**Carboxypeptidase (Os08g0560500) in Oryza sativa [Q6YYX5]**

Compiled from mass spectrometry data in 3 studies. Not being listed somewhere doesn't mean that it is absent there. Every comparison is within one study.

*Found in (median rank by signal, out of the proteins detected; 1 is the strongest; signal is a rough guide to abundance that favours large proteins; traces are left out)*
  seedling: #1800 of 4200 (1 study)
  shoot: #2200 of 4300 (1 study)
  shoot (Oryza sativa with Rhizoctonia solani): #2200 of 4300 (1 study)
  leaf: #4800 of 7500 (1 study)